Title: ZC3H13 (Zinc finger CCCH-type containing 13) in Sus scrofa

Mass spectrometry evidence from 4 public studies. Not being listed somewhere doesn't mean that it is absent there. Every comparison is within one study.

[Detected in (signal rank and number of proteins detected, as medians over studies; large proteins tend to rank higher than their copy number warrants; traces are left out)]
granulosa cells [rank 1400 of 4300 (1 study)]
endometrium [rank 2100 of 5100 (1 study)]
pancreatic ductal organoids [rank 3300 of 8300 (1 study)]
anterior pituitary cells [rank 3300 of 6400 (1 study)]